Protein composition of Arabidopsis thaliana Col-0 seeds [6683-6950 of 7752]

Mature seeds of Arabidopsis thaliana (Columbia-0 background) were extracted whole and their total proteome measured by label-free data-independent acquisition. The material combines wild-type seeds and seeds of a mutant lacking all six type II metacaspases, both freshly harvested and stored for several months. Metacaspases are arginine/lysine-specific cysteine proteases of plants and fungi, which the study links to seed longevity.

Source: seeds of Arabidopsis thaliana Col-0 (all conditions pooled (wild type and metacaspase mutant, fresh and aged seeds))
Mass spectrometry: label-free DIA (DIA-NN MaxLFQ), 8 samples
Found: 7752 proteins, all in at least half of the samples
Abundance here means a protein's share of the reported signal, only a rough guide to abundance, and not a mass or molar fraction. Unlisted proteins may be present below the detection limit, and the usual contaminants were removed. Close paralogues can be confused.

| symbol | description | amount (ppm) | found in |
| --- | --- | --- | --- |
| CAD5 | Cinnamyl alcohol dehydrogenase 5 | 3.3 | 7/8 |
| ETL1 | Protein CHROMATIN REMODELING 19 | 3.3 | 8/8 |
| rpoC2 | DNA-directed RNA polymerase subunit beta'' | 3.3 | 8/8 |
| rpoC1 | DNA-directed RNA polymerase subunit beta' | 3.3 | 8/8 |
| TGA1 | Transcription factor TGA1 | 3.3 | 7/8 |
| RABA1C | Ras-related protein RABA1c | 3.3 | 7/8 |
| LIG4 | DNA ligase 4 | 3.3 | 8/8 |
| WDS | WD repeat-containing protein WDS homolog | 3.3 | 8/8 |
| RECA | DNA repair protein recA homolog 1, chloroplastic | 3.3 | 8/8 |
| FRS9 | Protein FAR1-RELATED SEQUENCE 9 | 3.3 | 8/8 |
| At1g73020 | Anoctamin-like protein At1g73020 | 3.3 | 7/8 |
| ALDH3F1 | Aldehyde dehydrogenase family 3 member F1 | 3.3 | 8/8 |
| At3g03230 | Alpha/beta-Hydrolases superfamily protein | 3.3 | 8/8 |
| rsgA | Small ribosomal subunit biogenesis GTPase RsgA 1, mitochondrial | 3.3 | 8/8 |
| At1g05910 | ATPase family AAA domain-containing protein At1g05910 | 3.3 | 8/8 |
| PP4R2L | Serine/threonine-protein phosphatase 4 regulatory subunit-like protein | 3.3 | 8/8 |
| NFXL1 | NF-X1-type zinc finger protein NFXL1 | 3.3 | 8/8 |
| PUKI | Pseudouridine kinase | 3.3 | 8/8 |
| MUL3.12 | L-dopachrome isomerase | 3.3 | 8/8 |
| MQL5.21 | Alpha/beta-Hydrolases superfamily protein | 3.3 | 6/8 |
| HSCB | Iron-sulfur cluster co-chaperone protein HscB homolog | 3.3 | 7/8 |
| At3g02690 | WAT1-related protein At3g02690, chloroplastic | 3.3 | 8/8 |
| At2g05310 | Expressed protein | 3.3 | 8/8 |
| RH57 | DEAD-box ATP-dependent RNA helicase 57 | 3.3 | 8/8 |
| NRPE1 | DNA-directed RNA polymerase V subunit 1 | 3.3 | 7/8 |
| CYP71B2 | Cytochrome P450 71B2 | 3.3 | 8/8 |
| At5g50840 | Alpha-taxilin-like protein | 3.3 | 8/8 |
| ANN4 | Annexin D4 | 3.3 | 8/8 |
| At3g58760 | Integrin-linked protein kinase family | 3.3 | 8/8 |
| MAC9.3 | Dbj|BAA95751.1 | 3.3 | 6/8 |
| PUB43 | U-box domain-containing protein 43 | 3.3 | 8/8 |
| DREB2E | Dehydration-responsive element-binding protein 2E | 3.3 | 8/8 |
| COX17-1 | Cytochrome c oxidase copper chaperone 1 | 3.3 | 8/8 |
| MAN7 | Mannan endo-1,4-beta-mannosidase 7 | 3.3 | 8/8 |
| At1g66510 | AAR2 protein family | 3.3 | 8/8 |
| TAP46 | PP2A regulatory subunit TAP46 | 3.3 | 8/8 |
| MCK7.7 | Calcineurin-like metallo-phosphoesterase superfamily protein | 3.3 | 8/8 |
| LSMT-L | [Fructose-bisphosphate aldolase]-lysine N-methyltransferase, chloroplastic | 3.3 | 8/8 |
| NPF5.14 | Protein NRT1/ PTR FAMILY 5.14 | 3.3 | 8/8 |
| AHK3 | Histidine kinase 3 | 3.3 | 8/8 |
| CKL3 | Casein kinase 1-like protein 3 | 3.3 | 8/8 |
| CRPK1 | Cold-responsive protein kinase 1 | 3.3 | 8/8 |
| At1g04200 | Dymeclin | 3.3 | 8/8 |
| At4g25180 | At4g25180 | 3.3 | 6/8 |
| CLC-D | Chloride channel protein CLC-d | 3.3 | 8/8 |
| AMSH3 | AMSH-like ubiquitin thioesterase 3 | 3.3 | 8/8 |
| At5g28830 | Calcium-binding EF hand family protein | 3.3 | 8/8 |
| CPI1 | Cycloeucalenol cycloisomerase | 3.3 | 8/8 |
| TAF4B | Transcription initiation factor TFIID subunit 4b | 3.3 | 8/8 |
| At4g29890 | Choline monooxygenase, chloroplastic | 3.3 | 8/8 |
| At5g16940 | Carbon-sulfur lyase | 3.3 | 8/8 |
| PSD1 | Phosphatidylserine decarboxylase proenzyme 1, mitochondrial | 3.3 | 8/8 |
| CIPK12 | CBL-interacting serine/threonine-protein kinase 12 | 3.2 | 8/8 |
| CYP705A4 | Cytochrome P450, family 705, subfamily A, polypeptide 4 | 3.2 | 8/8 |
| NTP8 | Nucleotidyltransferase | 3.2 | 8/8 |
| At1g15230 | At1g15230/F9L1_18 | 3.2 | 8/8 |
| ABCG8 | ABC transporter G family member 8 | 3.2 | 8/8 |
| CBP60C | Calmodulin-binding protein 60 C | 3.2 | 8/8 |
| At2g21440 | Expressed protein | 3.2 | 8/8 |
| ANU10 | Deneddylase | 3.2 | 8/8 |
| CSLG2 | Cellulose synthase-like protein G2 | 3.2 | 6/8 |
| MBD9 | Methyl-CpG-binding domain-containing protein 9 | 3.2 | 8/8 |
| CS26 | S-sulfo-L-cysteine synthase (O-acetyl-L-serine-dependent), chloroplastic | 3.2 | 8/8 |
| CP2 | 2-oxoglutarate and iron-dependent oxygenase domain-containing protein CP2 | 3.2 | 8/8 |
| ESP | N-(sulfonatooxy)alkenimidothioic acid sulfate-lyase (epithionitrile-forming) | 3.2 | 7/8 |
| At4g32560 | Paramyosin-like protein | 3.2 | 8/8 |
| At1g63420 | O-glucosyltransferase-like protein (DUF821) | 3.2 | 7/8 |
| MCA1 | Protein MID1-COMPLEMENTING ACTIVITY 1 | 3.2 | 8/8 |
| At1g22930 | T-complex protein 11 | 3.2 | 8/8 |
| NRP1 | NAP1-related protein 1 | 3.2 | 6/8 |
| APC7 | Anaphase-promoting complex subunit 7 | 3.2 | 8/8 |
| CYP81D1 | Cytochrome P450 81D1 | 3.2 | 7/8 |
| At5g01460 | LIMR family protein At5g01460 | 3.2 | 8/8 |
| NRAMP3 | Metal transporter Nramp3 | 3.2 | 8/8 |
| AL1 | PHD finger protein ALFIN-LIKE 1 | 3.2 | 6/8 |
| SCPL11 | Serine carboxypeptidase-like 11 | 3.2 | 8/8 |
| CYP706A6 | At4g12320 | 3.2 | 5/8 |
| At4g18230 | UDP-N-acetylglucosamine transferase subunit ALG14 | 3.2 | 8/8 |
| At3g04560 | F7O18.3 protein | 3.2 | 8/8 |
| BCA3 | Beta carbonic anhydrase 3 | 3.2 | 5/8 |
| At1g08125 | S-adenosyl-L-methionine-dependent methyltransferases superfamily protein | 3.2 | 8/8 |
| F22G10.8 | At1g53640/F22G10.8 | 3.2 | 8/8 |
| LCYB | Lycopene beta/epsilon cyclase protein | 3.2 | 8/8 |
| ORRM2 | Organelle RRM domain-containing protein 2, mitochondrial | 3.2 | 4/8 |
| RTF2 | At5g58020 | 3.2 | 7/8 |
| At4g05090 | Putative 3'(2'),5'-bisphosphate nucleotidase, mitochondrial | 3.2 | 8/8 |
| SWI3C | SWI/SNF complex subunit SWI3C | 3.2 | 8/8 |
| F18K10.25 | Mannosyltransferase, putative | 3.2 | 7/8 |
| ENGASE1 | Cytosolic endo-beta-N-acetylglucosaminidase 1 | 3.2 | 8/8 |
| At1g19430 | Probable methyltransferase PMT28 | 3.2 | 8/8 |
| At3g27340 | At3g27340 | 3.2 | 8/8 |
| SIP2-1 | Probable aquaporin SIP2-1 | 3.2 | 6/8 |
| LHCA2 | Photosystem I chlorophyll a/b-binding protein 2, chloroplastic | 3.2 | 4/8 |
| F-ATMBP | Myrosinase-binding protein 2 | 3.2 | 5/8 |
| At1g12330 | Cyclin-dependent kinase-like protein | 3.2 | 8/8 |
| At3g09890 | Ankyrin repeat family protein | 3.2 | 8/8 |
| OBE4 | Protein OBERON 4 | 3.2 | 8/8 |
| RABA2B | Ras-related protein RABA2b | 3.2 | 8/8 |
| At1g14300 | Protein HGH1 homolog | 3.2 | 8/8 |
| At1g32160 | At1g32160/F3C3_6 | 3.2 | 8/8 |
| T20K12.100 | AT3g61200/T20K12_100 | 3.2 | 8/8 |
| TYRAAT1 | Arogenate dehydrogenase 1, chloroplastic | 3.1 | 8/8 |
| SWEET11 | Bidirectional sugar transporter SWEET11 | 3.1 | 8/8 |
| CYP81D4 | At4g37330 | 3.1 | 8/8 |
| CNTE1 | Acyl-CoA hydrolase 1 | 3.1 | 8/8 |
| IF3-2 | Translation initiation factor IF3-2, chloroplastic | 3.1 | 7/8 |
| AHL22 | AT-hook motif nuclear-localized protein 22 | 3.1 | 5/8 |
| BAC2 | Mitochondrial arginine transporter BAC2 | 3.1 | 8/8 |
| At3g52920 | Transcriptional activator (DUF662) | 3.1 | 8/8 |
| At5g54855 | AT1g27100/T7N9_16 | 3.1 | 8/8 |
| At3g57940 | RNA cytidine acetyltransferase 2 | 3.1 | 8/8 |
| PLA1 | Phospholipase A I | 3.1 | 8/8 |
| At5g64970 | Probable mitochondrial adenine nucleotide transporter BTL3 | 3.1 | 8/8 |
| RPL21M | Large ribosomal subunit protein bL21m | 3.1 | 8/8 |
| ALS | Acetolactate synthase, chloroplastic | 3.1 | 8/8 |
| At4g24160 | 1-acylglycerol-3-phosphate O-acyltransferase | 3.1 | 8/8 |
| CTU2 | Cytoplasmic tRNA 2-thiolation protein 2 | 3.1 | 8/8 |
| At5g19950 | Tudor domain protein (DUF1767) | 3.1 | 8/8 |
| EXPA6 | Expansin-A6 | 3.1 | 7/8 |
| SKS12 | At1g55570/T5A14_1 | 3.1 | 5/8 |
| At3g13230 | At3g13230 | 3.1 | 8/8 |
| WDR5B | COMPASS-like H3K4 histone methylase component WDR5B | 3.1 | 8/8 |
| At5g47430 | E3 ubiquitin ligase PQT3-like | 3.1 | 6/8 |
| APC2 | Anaphase-promoting complex subunit 2 | 3.1 | 7/8 |
| RH32 | DEAD-box ATP-dependent RNA helicase 32 | 3.1 | 8/8 |
| MSI5 | WD-40 repeat-containing protein MSI5 | 3.1 | 7/8 |
| EMB2769 | Cwf15 / Cwc15 cell cycle control family protein | 3.1 | 7/8 |
| LARP1A | La-related protein 1A | 3.1 | 8/8 |
| PSI1 | Protein PSK SIMULATOR 1 | 3.1 | 8/8 |
| BTAF1 | TATA-binding protein-associated factor BTAF1 | 3.1 | 8/8 |
| FUT1 | Galactoside 2-alpha-L-fucosyltransferase | 3.1 | 8/8 |
| BZIP68 | bZIP transcription factor 68 | 3.1 | 8/8 |
| SCRL10 | Defensin-like protein 242 | 3.1 | 8/8 |
| At4g30500 | At4g30500 | 3.1 | 8/8 |
| At3g05760 | AT3g05760/F10A16_5 | 3.1 | 8/8 |
| IF3-4 | Translation initiation factor IF3-4, chloroplastic | 3.1 | 8/8 |
| RBL12 | RHOMBOID-like protein 12, mitochondrial | 3.1 | 6/8 |
| At3g08020 | PHD finger family protein | 3.1 | 7/8 |
| QSOX1 | Sulfhydryl oxidase 1 | 3.1 | 8/8 |
| E2FB | Transcription factor E2FB | 3.1 | 8/8 |
| At1g50140 | P-loop containing nucleoside triphosphate hydrolases superfamily protein | 3.1 | 8/8 |
| AP22.27 | PQ-loop repeat family protein / transmembrane family protein | 3.1 | 6/8 |
| At1g73170 | P-loop containing nucleoside triphosphate hydrolases superfamily protein | 3.1 | 8/8 |
| SKS3 | SKU5 similar 3 | 3.1 | 8/8 |
| At3g27220 | Kelch repeat-containing protein At3g27220 | 3.1 | 8/8 |
| ATJ10 | Chaperone protein dnaJ 10 | 3 | 7/8 |
| CM1 | Chorismate mutase 1, chloroplastic | 3 | 8/8 |
| SPHK1 | Sphingosine kinase 1 | 3 | 8/8 |
| TGA10 | Transcription factor TGA10 | 3 | 8/8 |
| HGPT | Hypoxanthine phosphoribosyltransferase | 3 | 8/8 |
| MORC4 | Protein MICRORCHIDIA 4 | 3 | 8/8 |
| At4g40042 | Signal peptidase complex subunit 1 | 3 | 8/8 |
| At2g18245 | Alpha/beta-Hydrolases superfamily protein | 3 | 8/8 |
| TBL18 | Protein trichome birefringence-like 18 | 3 | 7/8 |
| GCD1 | Small ribosomal subunit protein mS75 | 3 | 8/8 |
| ATML1 | Homeobox-leucine zipper protein MERISTEM L1 | 3 | 8/8 |
| At1g16180 | Serinc-domain containing serine and sphingolipid biosynthesis protein | 3 | 6/8 |
| PABN3 | Polyadenylate-binding protein 3 | 3 | 8/8 |
| T16L24.180 | 2-(3-amino-3-carboxypropyl)histidine synthase subunit 2 | 3 | 8/8 |
| OSCA1.8 | Hyperosmolality-gated Ca2+ permeable channel 1.8 | 3 | 8/8 |
| At1g26300 | At1g26300/F28B23_4 | 3 | 8/8 |
| At2g34930 | Disease resistance family protein / LRR family protein | 3 | 7/8 |
| JAL41 | Jacalin-related lectin 41 | 3 | 8/8 |
| At4g13210 | Putative pectate lyase 14 | 3 | 8/8 |
| ENAP1 | Trihelix transcription factor ENAP1 | 3 | 7/8 |
| FH13 | Formin-like protein 13 | 3 | 8/8 |
| RDL2 | Probable cysteine protease RDL2 | 3 | 8/8 |
| At2g35790 | Expressed protein | 3 | 7/8 |
| At1g07830 | Large ribosomal subunit protein uL29m | 3 | 8/8 |
| RABA5E | Ras-related protein RABA5e | 3 | 7/8 |
| EMB2756 | Transmembrane protein (DUF616) | 3 | 7/8 |
| ABCB29 | ABC transporter B family member 29, chloroplastic | 3 | 8/8 |
| At4g13270 | At4g13270 | 3 | 7/8 |
| At3g28270 | UPF0496 protein At3g28270 | 3 | 4/8 |
| ZHD5 | Zinc-finger homeodomain protein 5 | 3 | 7/8 |
| At1g29140 | F28N24.16 protein | 3 | 4/8 |
| At1g34300 | G-type lectin S-receptor-like serine/threonine-protein kinase At1g34300 | 3 | 8/8 |
| NRPC7 | DNA-directed RNA polymerase subunit | 3 | 8/8 |
| At5g58770 | Dehydrodolichyl diphosphate synthase 2 | 3 | 7/8 |
| MHJ24.14 | AT5g64160/MHJ24_14 | 3 | 8/8 |
| WAV3 | E3 ubiquitin-protein ligase WAV3 | 3 | 8/8 |
| MBK20.7 | Protein RFT1 homolog | 3 | 8/8 |
| DAPB3 | Dihydrodipicolinate reductase-like protein CRR1, chloroplastic | 3 | 7/8 |
| INT1 | Inositol transporter 1 | 3 | 5/8 |
| At3g17460 | PHD finger family protein | 3 | 7/8 |
| SP1 | E3 ubiquitin-protein ligase SP1 | 2.9 | 8/8 |
| OFUT16 | O-fucosyltransferase 16 | 2.9 | 8/8 |
| UGD4 | UDP-glucose 6-dehydrogenase 4 | 2.9 | 8/8 |
| MAGL12 | Alpha/beta-Hydrolases superfamily protein | 2.9 | 8/8 |
| At1g70550 | NEP-interacting protein, putative (DUF239) | 2.9 | 7/8 |
| At5g51140 | RNA pseudouridine synthase 7 | 2.9 | 8/8 |
| PDE327 | FAD/NAD(P)-binding oxidoreductase family protein | 2.9 | 8/8 |
| BCA4 | Beta carbonic anhydrase 4 | 2.9 | 8/8 |
| CPL2 | RNA polymerase II C-terminal domain phosphatase-like 2 | 2.9 | 8/8 |
| T16K5.150 | AT3g49800/T16K5_150 | 2.9 | 8/8 |
| EX2 | Protein EXECUTER 2, chloroplastic | 2.9 | 7/8 |
| ALB3L3 | ALBINO3-like protein 3, mitochondrial | 2.9 | 8/8 |
| ALB3 | Inner membrane protein ALBINO3, chloroplastic | 2.9 | 8/8 |
| TADA | tRNA(adenine(34)) deaminase, chloroplastic | 2.9 | 8/8 |
| At5g66010 | RNA-binding (RRM/RBD/RNP motifs) family protein | 2.9 | 8/8 |
| SSL11 | Protein STRICTOSIDINE SYNTHASE-LIKE 11 | 2.9 | 6/8 |
| VP22-1 | Vacuolar protein sorting-associated protein 22 homolog 1 | 2.9 | 8/8 |
| At5g27560 | DUF1995 domain protein, putative (DUF1995) | 2.9 | 8/8 |
| At1g56290 | CwfJ-like family protein | 2.9 | 8/8 |
| TBL2 | Protein trichome birefringence-like 2 | 2.9 | 7/8 |
| POLL | DNA polymerase lambda | 2.9 | 8/8 |
| GTE9 | Transcription factor GTE9 | 2.9 | 6/8 |
| At1g17520 | Telomere repeat-binding factor 4 | 2.9 | 8/8 |
| At4g01037 | Protein WHAT'S THIS FACTOR 1 homolog, chloroplastic | 2.9 | 7/8 |
| F28J15.5 | DNA binding protein | 2.9 | 5/8 |
| At3g04950 | SEC-C motif protein | 2.9 | 7/8 |
| AGD4 | ADP-ribosylation factor GTPase-activating protein AGD4 | 2.9 | 8/8 |
| RDR5 | Probable RNA-dependent RNA polymerase 5 | 2.9 | 8/8 |
| At3g02510 | Regulator of chromosome condensation (RCC1) family protein | 2.9 | 8/8 |
| COB | Protein COBRA | 2.9 | 6/8 |
| FOX5 | Berberine bridge enzyme-like 7 | 2.9 | 4/8 |
| LHT1 | Lysine histidine transporter 1 | 2.9 | 8/8 |
| FLA9 | Fasciclin-like arabinogalactan protein 9 | 2.9 | 5/8 |
| NPF2.10 | Protein NRT1/ PTR FAMILY 2.10 | 2.9 | 8/8 |
| At3g51250 | Senescence/dehydration-associated protein At3g51250 | 2.9 | 8/8 |
| MED14 | Mediator of RNA polymerase II transcription subunit 14 | 2.9 | 8/8 |
| At1g55360 | At1g55360 | 2.9 | 8/8 |
| At1g52540 | non-specific serine/threonine protein kinase | 2.9 | 8/8 |
| MED13 | Mediator of RNA polymerase II transcription subunit 13 | 2.9 | 7/8 |
| TOUSLED | Serine/threonine-protein kinase TOUSLED | 2.9 | 8/8 |
| At5g49580 | Chaperone DnaJ-domain superfamily protein | 2.9 | 8/8 |
| EULS3 | Ricin B-like lectin EULS3 | 2.8 | 7/8 |
| SR45 | Serine/arginine-rich splicing factor SR45 | 2.8 | 7/8 |
| MTM1 | Phosphatidylinositol-3-phosphatase myotubularin-1 | 2.8 | 8/8 |
| ACS12 | Probable aminotransferase ACS12 | 2.8 | 8/8 |
| EMB1967 | Forkhead-associated (FHA) domain-containing protein | 2.8 | 6/8 |
| At3g25150 | Nuclear transport factor 2 (NTF2) family protein with RNA binding (RRM-RBD-RNP motifs) domain-containing protein | 2.8 | 8/8 |
| At4g23540 | ARM repeat superfamily protein | 2.8 | 8/8 |
| VAL1 | B3 domain-containing transcription repressor VAL1 | 2.8 | 7/8 |
| At4g30990 | ARM repeat superfamily protein | 2.8 | 8/8 |
| PBP1 | PYK10-binding protein 1 | 2.8 | 6/8 |
| RPL18AD | Large ribosomal subunit protein eL20w | 2.8 | 8/8 |
| At4g23895 | Nucleoside diphosphate kinase | 2.8 | 8/8 |
| ASK4 | SKP1-like protein 4 | 2.8 | 8/8 |
| SUVR5 | Histone-lysine N-methyltransferase SUVR5 | 2.8 | 7/8 |
| PBL34 | Serine/threonine-protein kinase PBL34 | 2.8 | 8/8 |
| BDX | Protein BIIDXI | 2.8 | 7/8 |
| At1g33700 | Non-lysosomal glucosylceramidase | 2.8 | 8/8 |
| At1g55830 | Coiled-coil protein | 2.8 | 8/8 |
| UGT85A2 | UDP-glycosyltransferase 85A2 | 2.8 | 8/8 |
| BAG6 | BAG family molecular chaperone regulator 6 | 2.8 | 8/8 |
| COSY | HXXXD-type acyl-transferase family protein | 2.8 | 8/8 |
| At5g65960 | GTP binding protein | 2.8 | 8/8 |
| At3g58530 | F-box protein At3g58530 | 2.8 | 8/8 |
| MRS2-1/MRS2-10 | Magnesium transporter MRS2-1 | 2.8 | 8/8 |
| BBR | E3 ubiquitin ligase BIG BROTHER-related | 2.8 | 7/8 |
| RH10 | DEAD-box ATP-dependent RNA helicase 10 | 2.8 | 7/8 |
| SSL2 | Protein STRICTOSIDINE SYNTHASE-LIKE 2 | 2.8 | 7/8 |
| At1g27750 | Nucleic acid binding protein | 2.8 | 8/8 |
| PAIPP2 | Protein PARALOG OF AIPP2 | 2.8 | 8/8 |
| NOP2B | 26S rRNA (cytosine-C(5))-methyltransferase NOP2B | 2.8 | 8/8 |
| ATN1 | AT3g27560/MMJ24_11 | 2.8 | 8/8 |
| MGD1 | Monogalactosyldiacylglycerol synthase 1, chloroplastic | 2.8 | 6/8 |
| CLC-C | Chloride channel protein CLC-c | 2.8 | 5/8 |
| TAF6 | Transcription initiation factor TFIID subunit 6 | 2.8 | 8/8 |
| RPL24C | Probable ribosome biogenesis protein RLP24 | 2.8 | 5/8 |
| UTR6 | CMP-sialic acid transporter 3 | 2.8 | 7/8 |
| LHCA3 | Photosystem I chlorophyll a/b-binding protein 3-1, chloroplastic | 2.8 | 4/8 |
| At3g27390 | Uncharacterized membrane protein At3g27390 | 2.8 | 8/8 |
| At2g47690/At3g62790 | NADH dehydrogenase [ubiquinone] iron-sulfur protein 5-A | 2.8 | 8/8 |
| At3g52120 | SURP and G-patch domain-containing protein 1-like protein | 2.8 | 8/8 |
| APD2 | E3 ubiquitin-protein ligase APD2 | 2.8 | 8/8 |
| APY2 | Apyrase 2 | 2.8 | 7/8 |